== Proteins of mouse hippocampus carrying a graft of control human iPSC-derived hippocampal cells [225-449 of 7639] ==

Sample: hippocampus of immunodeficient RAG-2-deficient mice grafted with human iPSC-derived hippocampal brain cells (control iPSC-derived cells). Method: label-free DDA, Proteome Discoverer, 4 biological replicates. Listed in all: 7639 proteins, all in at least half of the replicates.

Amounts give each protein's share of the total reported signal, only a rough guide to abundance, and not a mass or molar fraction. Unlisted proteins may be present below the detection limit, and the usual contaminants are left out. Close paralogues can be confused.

Transgelin-3 (Tagln3) from Mus musculus: 0.07%; Visinin-like protein 1 (Vsnl1) from Mus musculus: 0.07%; Cytochrome c oxidase subunit 4 isoform 1, mitochondrial (COX4I1) from Homo sapiens: 0.07%; Prohibitin-2 (Phb2) from Mus musculus: 0.07%; Fatty acid-binding protein, brain (FABP7) from Homo sapiens: 0.069%; Peroxiredoxin-6 (PRDX6) from Homo sapiens: 0.069%; Excitatory amino acid transporter 1 (SLC1A3) from Homo sapiens: 0.069%; Cytochrome c oxidase subunit 2 (MT-CO2) from Homo sapiens: 0.069%; T-complex protein 1 subunit delta (CCT4) from Homo sapiens: 0.068%; Calnexin (CANX) from Homo sapiens: 0.067%; T-complex protein 1 subunit zeta (CCT6A) from Homo sapiens: 0.067%; Matrin-3 (MATR3) from Homo sapiens: 0.067%; Mitogen-activated protein kinase 1 (MAPK1) from Homo sapiens: 0.067%; Pyruvate dehydrogenase E1 component subunit beta, mitochondrial (PDHB) from Homo sapiens: 0.067%; T-complex protein 1 subunit alpha (TCP1) from Homo sapiens: 0.067%; Cytochrome b-c1 complex subunit 2, mitochondrial (UQCRC2) from Homo sapiens: 0.067%; Cytosolic acyl coenzyme A thioester hydrolase (ACOT7) from Homo sapiens: 0.066%; T-complex protein 1 subunit theta (CCT8) from Homo sapiens: 0.066%; Heat shock protein 105 kDa (HSPH1) from Homo sapiens: 0.066%; Septin-11 (Septin11) from Mus musculus: 0.066%; Ezrin (EZR) from Homo sapiens: 0.065%; Aldehyde dehydrogenase, mitochondrial (ALDH2) from Homo sapiens: 0.065%; Cytoplasmic FMR1-interacting protein 2 (Cyfip2) from Mus musculus: 0.065%; Electrogenic aspartate/glutamate antiporter SLC25A12, mitochondrial (Slc25a12) from Mus musculus: 0.065%; Actin-related protein 2/3 complex subunit 1A (ARPC1A) from Homo sapiens: 0.065%; Glycerol-3-phosphate dehydrogenase, mitochondrial (GPD2) from Homo sapiens: 0.065%; Dihydrolipoyl dehydrogenase, mitochondrial (Dld) from Mus musculus: 0.064%; Pyruvate dehydrogenase E1 component subunit beta, mitochondrial (Pdhb) from Mus musculus: 0.064%.
Alpha-actinin-1 (Actn1) from Mus musculus: 0.063%; Succinate-semialdehyde dehydrogenase, mitochondrial (ALDH5A1) from Homo sapiens: 0.063%; Ras-related protein Rab-7a (Rab7a) from Mus musculus: 0.062%; Trifunctional enzyme subunit alpha, mitochondrial (HADHA) from Homo sapiens: 0.062%; Malate dehydrogenase, cytoplasmic (Mdh1) from Mus musculus: 0.062%; SLIT-ROBO Rho GTPase-activating protein 3 (SRGAP3) from Homo sapiens: 0.061%; Platelet-activating factor acetylhydrolase IB subunit beta (PAFAH1B1) from Homo sapiens: 0.061%; Dynamin-like GTPase OPA1, mitochondrial (OPA1) from Homo sapiens: 0.061%; Thioredoxin-dependent peroxide reductase, mitochondrial (PRDX3) from Homo sapiens: 0.06%; Coronin-1A (CORO1A) from Homo sapiens: 0.06%; Adenylyl cyclase-associated protein 1 (CAP1) from Homo sapiens: 0.059%; 3-hydroxyacyl-CoA dehydrogenase type-2 (HSD17B10) from Homo sapiens: 0.059%; AP-2 complex subunit alpha-2 (Ap2a2) from Mus musculus: 0.059%; Heterogeneous nuclear ribonucleoprotein U (HNRNPU) from Homo sapiens: 0.059%; Eukaryotic initiation factor 4A-II (Eif4a2) from Mus musculus: 0.059%; Peroxiredoxin-5, mitochondrial (PRDX5) from Homo sapiens: 0.059%; Nck-associated protein 1 (NCKAP1) from Homo sapiens: 0.058%; Brevican core protein (BCAN) from Homo sapiens: 0.058%; Myotubularin-related protein 5 (SBF1) from Homo sapiens: 0.058%; Microtubule-associated protein 6 (MAP6) from Homo sapiens: 0.058%; Importin subunit beta-1 (KPNB1) from Homo sapiens: 0.058%; ATP synthase peripheral stalk subunit OSCP, mitochondrial (Atp5po) from Mus musculus: 0.057%; Serine/threonine-protein phosphatase 2A catalytic subunit beta isoform (Ppp2cb) from Mus musculus: 0.057%; Histone H3.3 (H3-3a) from Mus musculus: 0.057%; MICOS complex subunit Mic60 (Immt) from Mus musculus: 0.056%; Ras-related C3 botulinum toxin substrate 1 (Rac1) from Mus musculus: 0.056%; 4-aminobutyrate aminotransferase, mitochondrial (ABAT) from Homo sapiens: 0.056%; Sarcoplasmic/endoplasmic reticulum calcium ATPase 2 (Atp2a2) from Mus musculus: 0.056%.
Hippocalcin-like protein 4 (Hpcal4) from Mus musculus: 0.056%; Glutathione S-transferase 3, mitochondrial (MGST3) from Homo sapiens: 0.055%; Hexokinase-1 (Hk1) from Mus musculus: 0.055%; Cell division control protein 42 homolog (Cdc42) from Mus musculus: 0.055%; Stress-induced-phosphoprotein 1 (STIP1) from Homo sapiens: 0.055%; NADH dehydrogenase [ubiquinone] flavoprotein 1, mitochondrial (Ndufv1) from Mus musculus: 0.055%; Kinesin heavy chain isoform 5C (KIF5C) from Homo sapiens: 0.055%; Synaptosomal-associated protein 25 (Snap25) from Mus musculus: 0.055%; Synaptojanin-1 (Synj1) from Mus musculus: 0.055%; Heterogeneous nuclear ribonucleoprotein A3 (HNRNPA3) from Homo sapiens: 0.055%; Tenascin-R (TNR) from Homo sapiens: 0.055%; Septin-2 (SEPTIN2) from Homo sapiens: 0.054%; Protein NipSnap homolog 3A (NIPSNAP3A) from Homo sapiens: 0.054%; Calcium-dependent secretion activator 1 (CADPS) from Homo sapiens: 0.054%; Apolipoprotein E (APOE) from Homo sapiens: 0.054%; Catenin delta-2 (CTNND2) from Homo sapiens: 0.054%; Spectrin alpha chain, non-erythrocytic 1 (Sptan1) from Mus musculus: 0.054%; Amphiphysin (AMPH) from Homo sapiens: 0.054%; Mitochondrial pyruvate carrier 1 (Mpc1) from Mus musculus: 0.053%; ATP synthase F(1) complex subunit gamma, mitochondrial (Atp5f1c) from Mus musculus: 0.053%; CaM kinase-like vesicle-associated protein (CAMKV) from Homo sapiens: 0.053%; V-type proton ATPase subunit H (ATP6V1H) from Homo sapiens: 0.053%; Glutathione S-transferase Mu 1 (Gstm1) from Mus musculus: 0.053%; Sideroflexin-1 (SFXN1) from Homo sapiens: 0.053%; 6-phosphogluconate dehydrogenase, decarboxylating (PGD) from Homo sapiens: 0.052%; E3 ubiquitin-protein ligase HUWE1 (HUWE1) from Homo sapiens: 0.052%; Cytochrome c oxidase subunit 6B1 (COX6B1) from Homo sapiens: 0.052%; Aquaporin-4 (AQP4) from Homo sapiens: 0.052%.
Heat shock 70 kDa protein 12A (Hspa12a) from Mus musculus: 0.052%; Succinate dehydrogenase [ubiquinone] flavoprotein subunit, mitochondrial (Sdha) from Mus musculus: 0.052%; Ras-related protein Rab-11B (Rab11b) from Mus musculus: 0.052%; Myosin-9 (MYH9) from Homo sapiens: 0.051%; Actin-related protein 2/3 complex subunit 2 (Arpc2) from Mus musculus: 0.051%; 60 kDa heat shock protein, mitochondrial (HSPD1) from Homo sapiens: 0.051%; Heterogeneous nuclear ribonucleoprotein A1 (Hnrnpa1) from Mus musculus: 0.051%; Aconitate hydratase, mitochondrial (Aco2) from Mus musculus: 0.05%; Fructose-bisphosphate aldolase A (ALDOA) from Homo sapiens: 0.05%; Rap1 GTPase-GDP dissociation stimulator 1 (RAP1GDS1) from Homo sapiens: 0.049%; Leucine-rich PPR motif-containing protein, mitochondrial (LRPPRC) from Homo sapiens: 0.049%; Sideroflexin-3 (SFXN3) from Homo sapiens: 0.049%; Glutathione S-transferase P (GSTP1) from Homo sapiens: 0.049%; Elongation factor 1-alpha 1 (EEF1A1) from Homo sapiens: 0.049%; Dihydropyrimidinase-related protein 2 (Dpysl2) from Mus musculus: 0.049%; Ras-related protein Rab-2A (Rab2a) from Mus musculus: 0.049%; NADH-cytochrome b5 reductase 3 (CYB5R3) from Homo sapiens: 0.049%; Collagen alpha-1(VI) chain (COL6A1) from Homo sapiens: 0.049%; Dihydrolipoyllysine-residue acetyltransferase component of pyruvate dehydrogenase complex, mitochondrial (Dlat) from Mus musculus: 0.048%; Glucose 1,6-bisphosphate synthase (PGM2L1) from Homo sapiens: 0.048%; Syntaxin-1A (STX1A) from Homo sapiens: 0.048%; Band 4.1-like protein 3 (Epb41l3) from Mus musculus: 0.048%; Neural cell adhesion molecule L1 (L1CAM) from Homo sapiens: 0.048%; Microtubule-actin cross-linking factor 1, isoforms 1/2/3/4/5 (MACF1) from Homo sapiens: 0.048%; Amino acid transporter heavy chain SLC3A2 (SLC3A2) from Homo sapiens: 0.047%; Acetyl-CoA acetyltransferase, mitochondrial (ACAT1) from Homo sapiens: 0.047%; Neuronal membrane glycoprotein M6-b (GPM6B) from Homo sapiens: 0.047%; Heterogeneous nuclear ribonucleoprotein L (HNRNPL) from Homo sapiens: 0.047%.
Hypoxanthine-guanine phosphoribosyltransferase (HPRT1) from Homo sapiens: 0.046%; L-lactate dehydrogenase A chain (Ldha) from Mus musculus: 0.046%; Protein RUFY3 (Rufy3) from Mus musculus: 0.046%; Profilin-1 (PFN1) from Homo sapiens: 0.046%; Catenin beta-1 (Ctnnb1) from Mus musculus: 0.046%; Cytochrome b-c1 complex subunit 2, mitochondrial (Uqcrc2) from Mus musculus: 0.046%; ATP synthase F(1) complex subunit alpha, mitochondrial (ATP5F1A) from Homo sapiens: 0.046%; ATP synthase peripheral stalk subunit OSCP, mitochondrial (ATP5PO) from Homo sapiens: 0.046%; Isocitrate dehydrogenase [NAD] subunit beta, mitochondrial (IDH3B) from Homo sapiens: 0.045%; GTP-binding nuclear protein Ran (Ran) from Mus musculus: 0.045%; 2-oxoglutarate dehydrogenase complex component E1 (Ogdh) from Mus musculus: 0.045%; Secernin-1 (SCRN1) from Homo sapiens: 0.045%; Ubiquitin carboxyl-terminal hydrolase 5 (USP5) from Homo sapiens: 0.045%; High mobility group protein B1 (Hmgb1) from Mus musculus: 0.045%; Guanine nucleotide-binding protein G(i) subunit alpha-2 (Gnai2) from Mus musculus: 0.044%; Alpha-actinin-4 (ACTN4) from Homo sapiens: 0.044%; Microtubule-associated protein 1A (MAP1A) from Homo sapiens: 0.044%; Talin-2 (TLN2) from Homo sapiens: 0.044%; Reticulon-1 (RTN1) from Homo sapiens: 0.044%; Poly(rC)-binding protein 1 (Pcbp1) from Mus musculus: 0.044%; Neuronal migration protein doublecortin (Dcx) from Mus musculus: 0.044%; Aspartate aminotransferase, mitochondrial (GOT2) from Homo sapiens: 0.044%; CLIP-associating protein 2 (CLASP2) from Homo sapiens: 0.044%; Ras-related protein Rab-10 (Rab10) from Mus musculus: 0.044%; Complement component 1 Q subcomponent-binding protein, mitochondrial (C1QBP) from Homo sapiens: 0.043%; Actin-related protein 2 (Actr2) from Mus musculus: 0.043%; Alanine--tRNA ligase, cytoplasmic (AARS1) from Homo sapiens: 0.043%; Synaptic vesicle glycoprotein 2A (SV2A) from Homo sapiens: 0.043%.
Neutral alpha-glucosidase AB (GANAB) from Homo sapiens: 0.043%; ATP-citrate synthase (ACLY) from Homo sapiens: 0.043%; Transforming protein RhoA (Rhoa) from Mus musculus: 0.043%; Microtubule-associated protein 2 (Map2) from Mus musculus: 0.043%; Apoptosis-inducing factor 1, mitochondrial (AIFM1) from Homo sapiens: 0.042%; Adenosylhomocysteinase (AHCY) from Homo sapiens: 0.042%; 14-3-3 protein zeta/delta (YWHAZ) from Homo sapiens: 0.042%; Isocitrate dehydrogenase [NAD] subunit gamma, mitochondrial (IDH3G) from Homo sapiens: 0.042%; ATP-dependent RNA helicase A (DHX9) from Homo sapiens: 0.042%; Pyruvate kinase PKM (Pkm) from Mus musculus: 0.042%; Rho GDP-dissociation inhibitor 1 (Arhgdia) from Mus musculus: 0.042%; Catenin alpha-2 (CTNNA2) from Homo sapiens: 0.041%; Inorganic pyrophosphatase (PPA1) from Homo sapiens: 0.041%; Dual specificity mitogen-activated protein kinase kinase 1 (Map2k1) from Mus musculus: 0.041%; Nucleophosmin (NPM1) from Homo sapiens: 0.041%; Non-selective voltage-gated ion channel VDAC1 (VDAC1) from Homo sapiens: 0.041%; Cytochrome c oxidase subunit NDUFA4 (Ndufa4) from Mus musculus: 0.041%; Neuronal cell adhesion molecule (NRCAM) from Homo sapiens: 0.041%; Heterogeneous nuclear ribonucleoprotein M (HNRNPM) from Homo sapiens: 0.041%; Superoxide dismutase [Cu-Zn] (Sod1) from Mus musculus: 0.04%; Intercellular adhesion molecule 5 (ICAM5) from Homo sapiens: 0.04%; D-3-phosphoglycerate dehydrogenase (PHGDH) from Homo sapiens: 0.04%; Protein kinase C and casein kinase substrate in neurons protein 1 (Pacsin1) from Mus musculus: 0.04%; Endophilin-B1 (SH3GLB1) from Homo sapiens: 0.04%; SRC kinase signaling inhibitor 1 (SRCIN1) from Homo sapiens: 0.04%; Protein-L-isoaspartate(D-aspartate) O-methyltransferase (PCMT1) from Homo sapiens: 0.04%; Interleukin enhancer-binding factor 3 (ILF3) from Homo sapiens: 0.04%; Alpha-1-antitrypsin 1-4 (Serpina1d) from Mus musculus: 0.039%.
Brain acid soluble protein 1 (Basp1) from Mus musculus: 0.039%; ATP-dependent 6-phosphofructokinase, muscle type (Pfkm) from Mus musculus: 0.039%; Neuronal membrane glycoprotein M6-b (Gpm6b) from Mus musculus: 0.039%; Band 4.1-like protein 1 (EPB41L1) from Homo sapiens: 0.039%; LIM and SH3 domain protein 1 (LASP1) from Homo sapiens: 0.039%; Cytochrome c1, heme protein, mitochondrial (CYC1) from Homo sapiens: 0.039%; Small ribosomal subunit protein eS4 (Rps4x) from Mus musculus: 0.039%; Amine oxidase [flavin-containing] B (MAOB) from Homo sapiens: 0.039%; Guanine nucleotide-binding protein G(q) subunit alpha (Gnaq) from Mus musculus: 0.039%; Versican core protein (VCAN) from Homo sapiens: 0.039%; Limbic system-associated membrane protein (LSAMP) from Homo sapiens: 0.039%; Dynein light chain 1, cytoplasmic (Dynll1) from Mus musculus: 0.038%; Superoxide dismutase [Mn], mitochondrial (SOD2) from Homo sapiens: 0.038%; V-type proton ATPase subunit C 1 (ATP6V1C1) from Homo sapiens: 0.038%; Pre-mRNA-processing factor 19 (PRPF19) from Homo sapiens: 0.038%; Cytochrome c oxidase subunit 6C (COX6C) from Homo sapiens: 0.038%; Phosphoglucomutase-1 (PGM1) from Homo sapiens: 0.038%; Protein kinase C gamma type (Prkcg) from Mus musculus: 0.038%; Copine-6 (CPNE6) from Homo sapiens: 0.038%; Aspartate aminotransferase, cytoplasmic (GOT1) from Homo sapiens: 0.038%; Unconventional myosin-XVIIIa (MYO18A) from Homo sapiens: 0.037%; ATP synthase peripheral stalk subunit d, mitochondrial (ATP5PD) from Homo sapiens: 0.037%; Thy-1 membrane glycoprotein (Thy1) from Mus musculus: 0.037%; ATP synthase peripheral stalk subunit d, mitochondrial (Atp5pd) from Mus musculus: 0.037%; Glutaredoxin-3 (GLRX3) from Homo sapiens: 0.037%; G protein-regulated inducer of neurite outgrowth 1 (GPRIN1) from Homo sapiens: 0.037%; Elongation factor 1-alpha 2 (EEF1A2) from Homo sapiens: 0.037%; Galectin-1 (LGALS1) from Homo sapiens: 0.037%.
NADH dehydrogenase [ubiquinone] iron-sulfur protein 3, mitochondrial (NDUFS3) from Homo sapiens: 0.037%; cAMP-dependent protein kinase type II-beta regulatory subunit (PRKAR2B) from Homo sapiens: 0.037%; Citrate synthase, mitochondrial (Cs) from Mus musculus: 0.037%; Mitochondrial import receptor subunit TOM70 (TOMM70) from Homo sapiens: 0.037%; Ubiquitin-conjugating enzyme E2 N (Ube2n) from Mus musculus: 0.036%; Heterogeneous nuclear ribonucleoprotein H (HNRNPH1) from Homo sapiens: 0.036%; Calmodulin-2 (Calm2) from Mus musculus: 0.036%; Serine/threonine-protein phosphatase PP1-alpha catalytic subunit (Ppp1ca) from Mus musculus: 0.036%; Gamma-enolase (ENO2) from Homo sapiens: 0.036%; Adenosine 5'-monophosphoramidase HINT1 (HINT1) from Homo sapiens: 0.036%; Kinesin light chain 1 (KLC1) from Homo sapiens: 0.036%; Thioredoxin (TXN) from Homo sapiens: 0.036%; Cystatin-C (CST3) from Homo sapiens: 0.036%; Heterogeneous nuclear ribonucleoproteins C1/C2 (Hnrnpc) from Mus musculus: 0.036%; Eukaryotic translation initiation factor 5A-1 (Eif5a) from Mus musculus: 0.036%; Cyclin-dependent kinase 5 (Cdk5) from Mus musculus: 0.036%; Heterogeneous nuclear ribonucleoprotein R (HNRNPR) from Homo sapiens: 0.035%; F-actin-capping protein subunit alpha-2 (Capza2) from Mus musculus: 0.035%; Neuron-specific calcium-binding protein hippocalcin (Hpca) from Mus musculus: 0.035%; Glutamate receptor 2 (Gria2) from Mus musculus: 0.035%; WD repeat-containing protein 1 (WDR1) from Homo sapiens: 0.035%; Hyaluronan and proteoglycan link protein 1 (Hapln1) from Mus musculus: 0.035%; Enoyl-CoA hydratase, mitochondrial (ECHS1) from Homo sapiens: 0.035%; Probable ATP-dependent RNA helicase DDX17 (DDX17) from Homo sapiens: 0.035%; cAMP-dependent protein kinase catalytic subunit alpha (PRKACA) from Homo sapiens: 0.034%; Destrin (DSTN) from Homo sapiens: 0.034%; Importin-5 (IPO5) from Homo sapiens: 0.034%; Phosphoglycerate kinase 1 (Pgk1) from Mus musculus: 0.034%.
Synapsin-1 (Syn1) from Mus musculus: 0.034%.